Homo sapiens Q9HC06 – Endoplasmic reticulum-Golgi intermediate compartment protein

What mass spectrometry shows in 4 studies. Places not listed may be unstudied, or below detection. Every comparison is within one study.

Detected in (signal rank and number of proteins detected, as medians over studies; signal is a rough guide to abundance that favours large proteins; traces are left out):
  coronary artery smooth muscle cells  #2000 of 3800 (1 study)
  craniopharyngioma  #2600 of 5300 (1 study)
  AML cells  #3400 of 5700 (1 study)
  T24 cells  #3600 of 5700 (1 study)